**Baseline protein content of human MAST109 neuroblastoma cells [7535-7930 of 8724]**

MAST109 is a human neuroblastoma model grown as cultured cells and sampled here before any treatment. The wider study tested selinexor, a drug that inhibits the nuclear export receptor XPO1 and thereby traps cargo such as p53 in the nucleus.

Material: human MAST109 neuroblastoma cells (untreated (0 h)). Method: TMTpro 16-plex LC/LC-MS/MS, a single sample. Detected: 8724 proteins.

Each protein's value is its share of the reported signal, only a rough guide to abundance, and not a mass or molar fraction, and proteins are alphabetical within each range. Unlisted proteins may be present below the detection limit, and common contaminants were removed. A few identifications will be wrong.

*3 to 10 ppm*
Epididymis secretory sperm binding protein (A0A384NQ31); Histone deacetylase (A0A3B3IRV1); Kynurenine/alpha-aminoadipate aminotransferase, mitochondrial (AADAT); Monoacylglycerol lipase ABHD6 (ABHD6); Ankyrin repeat and BTB/POZ domain-containing protein 2 (ABTB2); Isobutyryl-CoA dehydrogenase, mitochondrial (ACAD8); Acylphosphatase-2 (ACYP2); Adenylate cyclase type 9 (ADCY9); Adhesion G protein-coupled receptor B3 (ADGRB3); Adipocyte enhancer-binding protein 1 (AEBP1); Apoptosis-enhancing nuclease (AEN); Arf-GAP with GTPase, ANK repeat and PH domain-containing protein 2 (AGAP2); 1-acyl-sn-glycerol-3-phosphate acyltransferase epsilon (AGPAT5); Allograft inflammatory factor 1-like (AIF1L); A-kinase anchor protein 10, mitochondrial (AKAP10); AKT1_105261996_144aa; Alpha-ketoglutarate-dependent dioxygenase alkB homolog 7, mitochondrial (ALKBH7); Ankyrin repeat domain-containing protein 13B (ANKRD13B).
Annexin A1 (ANXA1); AP-4 complex subunit mu-1 (AP4M1); AP-5 complex subunit mu-1 (AP5M1); Amyloid beta precursor like protein 1 (APLP1); Rho GTPase-activating protein 19 (ARHGAP19); Rho GTPase-activating protein 31 (ARHGAP31); Rho GTPase-activating protein 45 (ARHGAP45); Rho guanine nucleotide exchange factor 25 (ARHGEF25); Rho guanine nucleotide exchange factor 37 (ARHGEF37); AT-rich interactive domain-containing protein 5B (ARID5B); ADP-ribosylation factor-like protein 1 (ARL1); ADP-ribosylation factor-like protein 5A (ARL5A); Aryl hydrocarbon receptor nuclear translocator 2 (ARNT2); Arylsulfatase A (ARSA); Arylsulfatase D (ARSD); Ankyrin repeat and SOCS box protein 8 (ASB8); Probable bifunctional dTTP/UTP pyrophosphatase/methyltransferase protein (ASMTL); Asparagine synthetase domain-containing protein 1 (ASNSD1).
Cysteine protease ATG4C (ATG4C); Polyamine-transporting ATPase 13A2 (ATP13A2); ATP synthase protein 8 (ATP8); Ataxin-1 (ATXN1); Ataxin-7-like protein 1 (ATXN7L1); 5-azacytidine-induced protein 2 (AZI2); Brain-specific angiogenesis inhibitor 1-associated protein 2 (B3KPV9); VPS35 endosomal protein sorting factor-like (B4DH18); G protein-coupled receptor kinase (B4DPB3); cDNA FLJ56310, highly similar to D-2-hydroxyglutarate dehydrogenase, mitochondrial (B4E3K7); cDNA FLJ58721, highly similar to RAC-beta serine/threonine-protein kinase (EC2.7.11.1) (B7Z8Z9); RNA 5'-monophosphate methyltransferase (BCDIN3D); Transcription factor TFIIIB component B'' homolog (BDP1); Baculoviral IAP repeat-containing protein 5 (BIRC5); bMERB domain-containing protein 1 (BMERB1); BCL2/adenovirus E1B 19 kDa protein-interacting protein 2 (BNIP2); BLOC-1-related complex subunit 5 (BORCS5); BLOC-1-related complex subunit 8 (BORCS8).
BRI3-binding protein (BRI3BP); Seipin (BSCL2); Uncharacterized protein C6orf132 (C6orf132); Cell adhesion molecule 3 (CADM3); Calcitonin gene-related peptide 2 (CALCB); Zinc finger protein castor homolog 1 (CASZ1); G1/S-specific cyclin-D1 (CCND1); Serine-rich coiled-coil domain-containing protein 2 (CCSER2); Cell division cycle-associated 7-like protein (CDCA7L); Cyclin-dependent kinase 4 inhibitor C (CDKN2C); Cerebellar degeneration-related protein 2-like (CDR2L); Centromere protein P (CENPP); Centrosomal protein of 164 kDa (CEP164); Cingulin-like protein 1 (CGNL1); Serine/threonine-protein kinase Chk2 (CHEK2); E3 ubiquitin-protein ligase CHFR (CHFR); Cholinephosphotransferase 1 (CHPT1); Protein Churchill (CHURC1).
Probable cytosolic iron-sulfur protein assembly protein CIAO1 (CIAO1); Cartilage intermediate layer protein 2 (CILP2); Corepressor interacting with RBPJ 1 (CIR1); Dual specificity protein kinase CLK1 (CLK1); Consortin (CNST); Contactin-associated protein-like 2 (CNTNAP2); Heme A synthase COX15 (COX15); Probable serine carboxypeptidase CPVL (CPVL); Centrosome and spindle pole-associated protein 1 (CSPP1); cTAGE family member 2 (CTAGE1); Carboxy-terminal domain RNA polymerase II polypeptide A small phosphatase 1 (CTDSP1); Cytochrome P450 2U1 (CYP2U1); Disabled homolog 1 (DAB1); DDB1- and CUL4-associated factor 11 (DCAF11); DENN domain-containing protein 4B (DENND4B); GATOR complex protein DEPDC5 (DEPDC5); Decreased expression in renal and prostate cancer protein (DERPC); DET1 homolog (DET1).
Diacylglycerol kinase iota (DGKI); Deoxyguanosine kinase, mitochondrial (DGUOK); Dehydrogenase/reductase SDR family member 1 (DHRS1); DIS3-like exonuclease 1 (DIS3L); Uncharacterized protein DKFZp451F173 (DKFZp451F173); Homeobox protein DLX-1 (DLX1); DnaJ homolog subfamily B member 14 (DNAJB14); Zinc finger protein neuro-d4 (DPF1); Probable C-mannosyltransferase DPY19L1 (DPY19L1); Dual specificity protein phosphatase 23 (DUSP23); Dymeclin (DYM); Transcription factor E2F2 (E2F2); EF-hand calcium-binding domain-containing protein 7 (EFCAB7); Ecto-NOX disulfide-thiol exchanger 1 (ENOX1); Ectonucleoside triphosphate diphosphohydrolase 4 (ENTPD4); Ephrin type-A receptor 2 (EPHA2); N-acetyltransferase ESCO2 (ESCO2); Protein phosphatase EYA1 (EYA1).
Histone-lysine N-methyltransferase EZH1 (EZH1); Fumarylacetoacetase (FAH); Protein FAM131B (FAM131B); Protein FAM133B (FAM133B); Protein FAM53C (FAM53C); Protein FAM8A1 (FAM8A1); Fanconi anemia group B protein (FANCB); Fanconi anemia group C protein (FANCC); F-box/LRR-repeat protein 12 (FBXL12); F-box/SPRY domain-containing protein 1 (FBXO45); F-box/WD repeat-containing protein 5 (FBXW5); L-fucose kinase (FCSK); Four and a half LIM domains protein 3 (FHL3); Polyphosphoinositide phosphatase (FIG4); Putative FK506-binding protein 9-like protein (FKBP9P1); Folliculin (FLCN); FLJ00335 protein (FLJ00335); Forkhead box protein O6 (FOXO6).
Protein furry homolog (FRY); Plasma alpha-L-fucosidase (FUCA2); Galactose-3-O-sulfotransferase 3 (GAL3ST3); N-acetylgalactosamine-6-sulfatase (GALNS); Polypeptide N-acetylgalactosaminyltransferase 11 (GALNT11); Polypeptide N-acetylgalactosaminyltransferase 14 (GALNT14); Galactose-1-phosphate uridylyltransferase (GALT); Transcription factor GATA-4 (GATA4); Growth/differentiation factor 15 (GDF15); Beta-galactosidase-1-like protein 2 (GLB1L2); Glomulin (GLMN); Guanine nucleotide-binding protein subunit beta-like protein 1 (GNB1L); EKC/KEOPS complex subunit GON7 (GON7); Lysosomal cholesterol signaling protein (GPR155); Probable G-protein coupled receptor 179 (GPR179); Golgi pH regulator A (GPR89A); General transcription factor IIH subunit 2 (GTF2H2); GDH/6PGL endoplasmic bifunctional protein (H6PD).
2-hydroxyacyl-CoA lyase 1 (HACL1); Guanosine-3',5'-bis(diphosphate) 3'-pyrophosphohydrolase MESH1 (HDDC3); Adenosine 5'-monophosphoramidase HINT3 (HINT3); Intraflagellar transport protein 43 homolog (IFT43); Interleukin-6 receptor subunit beta (IL6ST); Chromatin-remodeling ATPase INO80 (INO80); INO80 complex subunit D (INO80D); Inositol polyphosphate-5-phosphatase A (INPP5A); Phosphatidylinositol 4,5-bisphosphate 5-phosphatase A (INPP5J); Interleukin-1 receptor-associated kinase 4 (IRAK4); Interferon regulatory factor 3 (IRF3); Integrin alpha-7 (ITGA7); Integral membrane protein 2C (ITM2C); Voltage-gated inwardly rectifying potassium channel KCNH2 (KCNH2); Potassium channel subfamily K member 10 (KCNK10); BTB/POZ domain-containing protein KCTD21 (KCTD21); Lysine-specific demethylase 4C (KDM4C); 3-ketodihydrosphingosine reductase (KDSR).
Krueppel-like factor 12 (KLF12); Krueppel-like factor 16 (KLF16); KxDL motif-containing protein 1 (KXD1); Kynurenine--oxoglutarate transaminase 1 (KYAT1); Lethal(3)malignant brain tumor-like protein 2 (L3MBTL2); EKC/KEOPS complex subunit LAGE3 (LAGE3); Laminin subunit alpha-5 (LAMA5); Serine/threonine-protein kinase LATS1 (LATS1); Protein lin-37 homolog (LIN37); LIM and cysteine-rich domains protein 1 (LMCD1); Uncharacterized protein (LOC122526780); Similar to sequence-specific single-stranded-DNA-binding protein (LOC401327); Lipoprotein lipase (LPL); Leucine-rich repeat and calponin homology domain-containing protein 1 (LRCH1); Leucine-rich repeat and fibronectin type-III domain-containing protein 2 (LRFN2); Ligand-dependent nuclear receptor-interacting factor 1 (LRIF1); Low-density lipoprotein receptor-related protein 11 (LRP11); Low-density lipoprotein receptor-related protein 5 (LRP5).
Leucine-rich repeat-containing protein 75A (LRRC75A); U6 snRNA-associated Sm-like protein LSm1 (LSM1); Mucosa-associated lymphoid tissue lymphoma translocation protein 1 (MALT1); Mastermind-like protein 1 (MAML1); Alpha-mannosidase 2C1 (MAN2C1); Mitogen-activated protein kinase kinase kinase 11 (MAP3K11); Microtubule-associated protein 9 (MAP9); C-Jun-amino-terminal kinase-interacting protein 2 (MAPK8IP2); Target of rapamycin complex 2 subunit MAPKAP1 (MAPKAP1); Myc-associated zinc finger protein (MAZ); Protein Mdm4 (MDM4); Mediator of RNA polymerase II transcription subunit 28 (MED28); Mediator of RNA polymerase II transcription subunit 31 (MED31); Protein N-lysine methyltransferase METTL21A (METTL21A); rRNA N(6)-adenosine-methyltransferase METTL5 (METTL5); tRNA N(3)-cytidine methyltransferase METTL8, mitochondrial (METTL8); Lactadherin (MFGE8); E3 ubiquitin-protein ligase MGRN1 (MGRN1).
Methylcytosine dioxygenase TET (MLL-TET1); Matrix metalloproteinase-15 (MMP15); Protein MMS22-like (MMS22L); Molybdopterin synthase catalytic subunit (MOCS2); MPN domain-containing protein (MPND); Large ribosomal subunit protein mL42 (MRPL42); MSL complex subunit 3B (MSL3B); Methylenetetrahydrofolate reductase (NADPH) (MTHFR); Peptide chain release factor 1-like, mitochondrial (MTRF1L); Microtubule-associated tumor suppressor candidate 2 (MTUS2); Mitochondrial ubiquitin ligase activator of NFKB 1 (MUL1); Myosin-4 (MYH4); Myoneurin (MYNN); Nucleosome assembly protein 1-like 3 (NAP1L3); Neuron navigator 3 (NAV3); Natural cytotoxicity triggering receptor 3 ligand 1 (NCR3LG1); NADH-ubiquinone oxidoreductase chain 1 (ND1); NADH dehydrogenase [ubiquinone] 1 beta subcomplex subunit 7 (NDUFB7).
Nebulette (NEBL); NFATC2-interacting protein (NFATC2IP); Nuclear factor of activated T-cells, cytoplasmic 3 (NFATC3); Non-homologous end-joining factor 1 (NHEJ1); Neuroligin-1 (NLGN1); Neural proliferation differentiation and control protein 1 (NPDC1); Glucocorticoid receptor (NR3C1); Neuropilin-1 (NRP1); Neuronal tyrosine-phosphorylated phosphoinositide-3-kinase adapter 1 (NYAP1); Noelin-3 (OLFM3); Optic atrophy 3 protein (OPA3); Platelet-activating factor acetylhydrolase 2, cytoplasmic (PAFAH2); Palmdelphin (PALMD); Partitioning defective 6 homolog beta (PARD6B); Probable proline--tRNA ligase, mitochondrial (PARS2); InaD-like protein (PATJ); Protocadherin-7 (PCDH7); Protocadherin-9 (PCDH9).
Protocadherin alpha-11 (PCDHA11); Protocadherin alpha-5 (PCDHA5); Protocadherin beta-12 (PCDHB12); Protocadherin beta-16 (PCDHB16); Protocadherin beta-2 (PCDHB2); Polycomb group RING finger protein 1 (PCGF1); Polycomb group RING finger protein 3 (PCGF3); PDZ and LIM domain protein 2 (PDLIM2); Paternally-expressed gene 3 protein (PEG3); 6-phosphofructo-2-kinase/fructose-2,6-bisphosphatase 4 (PFKFB4); Phagosome assembly factor 1 (PHAF1); Phosphorylase b kinase gamma catalytic chain, liver/testis isoform (PHKG2); Phytanoyl-CoA dioxygenase, peroxisomal (PHYH); E3 SUMO-protein ligase PIAS2 (PIAS2); Phosphatidylinositol N-acetylglucosaminyltransferase subunit Q (PIGQ); Phosphatidylinositol 3-kinase regulatory subunit gamma (PIK3R3); Lysosomal phospholipase A and acyltransferase (PLA2G15); Pleckstrin homology domain-containing family A member 8 (PLEKHA8).
Pleckstrin homology domain-containing family G member 5 (PLEKHG5); Pleckstrin homology domain-containing family M member 3 (PLEKHM3); Procollagen-lysine,2-oxoglutarate 5-dioxygenase 2 (PLOD2); Podocalyxin (PODXL); Serum paraoxonase/arylesterase 2 (PON2); Protein phosphatase 1 regulatory subunit 16A (PPP1R16A); Protein phosphatase 1 regulatory inhibitor subunit 16B (PPP1R16B); PR domain-containing protein 11 (PRDM11); PRELI domain containing protein 3B (PRELID3B); Protein kinase C beta type (PRKCB); Protein arginine N-methyltransferase 7 (PRMT7); Protein prune homolog 2 (PRUNE2); Pentatricopeptide repeat-containing protein 2, mitochondrial (PTCD2); Prostacyclin synthase (PTGIS); Tyrosine-protein phosphatase non-receptor type 4 (PTPN4); Receptor-type tyrosine-protein phosphatase delta (PTPRD); Chromatin remodeling factor CHROM2 (Q5JB41); cDNA FLJ11867 fis, clone HEMBA1006976, weakly similar to H.sapiens Gal-beta(1-3/1-4)GlcNAc alpha-2.3-sialyltransferase (Q9HAA9).
Rab11 family-interacting protein 5 (RAB11FIP5); Rap1 GTPase-activating protein 1 (RAP1GAP); Ras-related protein Rap-2b (RAP2B); Rap guanine nucleotide exchange factor 1 (RAPGEF1); Ras GTPase-activating protein 3 (RASA3); RB-associated KRAB zinc finger protein (RBAK); Meiotic recombination protein REC8 homolog (REC8); Retroelement silencing factor 1 (RESF1); Refilin-A (RFLNA); Ral guanine nucleotide dissociation stimulator-like 2 (RGL2); Regulator of G-protein signaling 3 (RGS3); Inactive rhomboid protein 2 (RHBDF2); Guanine nucleotide exchange factor subunit RIC1 (RIC1); E3 ubiquitin-protein ligase RNF126 (RNF126); E3 ubiquitin-protein ligase RNF130 (RNF130); E3 ubiquitin-protein ligase RNF14 (RNF14); RNF167_4843926_394aa; E3 ubiquitin-protein ligase RNF170 (RNF170).
Protein fantom (RPGRIP1L); Ribonuclease P protein subunit p25 (RPP25); Retrotransposon Gag-like protein 6 (RTL6); AP-4 complex accessory subunit RUSC2 (RUSC2); Retinoic acid receptor RXR-beta (RXRB); Syndecan-2 (SDC2); Semaphorin-4D (SEMA4D); Secretion-regulating guanine nucleotide exchange factor (SERGEF); Leukocyte elastase inhibitor (SERPINB1); N-lysine methyltransferase SETD6 (SETD6); Sideroflexin-2 (SFXN2); SH2 domain-containing protein 4A (SH2D4A); SHC SH2 domain-binding protein 1 (SHCBP1); Protein SHQ1 homolog (SHQ1); Protein Shroom3 (SHROOM3); E3 ubiquitin-protein ligase SIAH1 (SIAH1); Serine/threonine-protein kinase SIK2 (SIK2); Vesicular acetylcholine transporter (SLC18A3).
Solute carrier family 25 member 36 (SLC25A36); Zinc transporter 7 (SLC30A7); Zinc transporter SLC39A7 (SLC39A7); Choline transporter-like protein 2 (SLC44A2); SLIT and NTRK-like protein 6 (SLITRK6); Structure-specific endonuclease subunit SLX4 (SLX4); Synaptosomal-associated protein 23 (SNAP23); U11/U12 small nuclear ribonucleoprotein 35 kDa protein (SNRNP35); Alpha-1-syntrophin (SNTA1); Striated muscle preferentially expressed protein kinase (SPEG); A-kinase anchor protein SPHKAP (SPHKAP); Protein spire homolog 2 (SPIRE2); SQRDL_45879631_132aa; Sequestosome-1 (SQSTM1); AMSH-like protease (STAMBPL1); StAR-related lipid transfer protein 4 (STARD4); Signal transducer and activator of transcription 6 (STAT6); Serine/threonine-protein kinase 35 (STK35).
CST complex subunit STN1 (STN1); Stonin-1 (STON1); Syntaxin-binding protein 6 (STXBP6); Suppressor of fused homolog (SUFU); KICSTOR complex protein SZT2 (SZT2); TATA box-binding protein-associated factor RNA polymerase I subunit B (TAF1B); TATA box-binding protein-associated factor RNA polymerase I subunit D (TAF1D); Transcription initiation factor TFIID subunit 8 (TAF8); tRNA (guanosine(18)-2'-O)-methyltransferase TARBP1 (TARBP1); Tax1-binding protein 3 (TAX1BP3); TBC1 domain family member 10A (TBC1D10A); TBC1 domain family member 12 (TBC1D12); TBC1 domain family member 30 (TBC1D30); T-cell activation inhibitor, mitochondrial (TCAIM); Transcription elongation factor A protein-like 1 (TCEAL1); AP-4 complex accessory subunit Tepsin (TEPSIN); Testis-expressed protein 30 (TEX30); Tigger transposable element-derived protein 1 (TIGD1).
Mitochondrial import inner membrane translocase subunit Tim10 (TIMM10); Transmembrane channel-like protein 1 (TMC1); Transmembrane and coiled-coil domain-containing protein 3 (TMCO3); Transmembrane protein 132A (TMEM132A); Transmembrane protein 177 (TMEM177); Transmembrane protein 237 (TMEM237); Tumor necrosis factor receptor superfamily member 21 (TNFRSF21); Tensin-1 (TNS1); Prosalusin (TOR2A); Transcriptional-regulating factor 1 (TRERF1); Tribbles homolog 2 (TRIB2); E3 ubiquitin-protein ligase TRIM13 (TRIM13); Mitochondrial tRNA-specific 2-thiouridylase 1 (TRMU); Tastin (TROAP); Tau-tubulin kinase 2 (TTBK2); S-adenosyl-L-methionine-dependent tRNA 4-demethylwyosine synthase TYW1B (TYW1B); Ubiquitin-conjugating enzyme E2 A (UBE2A); Ubiquitin-conjugating enzyme E2 J1 (UBE2J1).
Ubiquitin-like protein 7 (UBL7); E3 ubiquitin-protein ligase UBR3 (UBR3); 2-hydroxyacylsphingosine 1-beta-galactosyltransferase (UGT8); Regulator of nonsense transcripts 3A (UPF3A); Ubiquitin carboxyl-terminal hydrolase 31 (USP31); Protein N-lysine methyltransferase METTL21D (VCPKMT); Vacuolar protein sorting-associated protein 54 (VPS54); von Willebrand factor A domain-containing protein 5B2 (VWA5B2); Wee1-like protein kinase (WEE1); Solute carrier family 53 member 1 (XPR1); Protein YIF1B (YIF1B); Probable splicing factor YJU2B (YJU2B); Zinc finger and BTB domain-containing protein 45 (ZBTB45); Zinc finger CCCH domain-containing protein 3 (ZC3H3); Palmitoyltransferase ZDHHC20 (ZDHHC20); Zinc finger protein ZFPM2 (ZFPM2); Protrudin (ZFYVE27); Zinc finger FYVE domain-containing protein 9 (ZFYVE9).
Zinc finger protein 121 (ZNF121); Zinc finger protein 17 (ZNF17); Zinc finger protein 185 (ZNF185); Zinc finger protein 33A (ZNF33A); Zinc finger protein 432 (ZNF432); Zinc finger protein 445 (ZNF445); Zinc finger protein 506 (ZNF506); Zinc finger protein 556 (ZNF556); Zinc finger protein 569 (ZNF569); Zinc finger protein 574 (ZNF574); Zinc finger protein 608 (ZNF608); Zinc finger protein 611 (ZNF611); Zinc finger protein 670 (ZNF670); Zinc finger protein 749 (ZNF749); Zinc finger protein 808 (ZNF808); Zinc finger protein 835 (ZNF835); Zinc finger protein 850 (ZNF850); Zinc-regulated GTPase metalloprotein activator 1B (ZNG1B).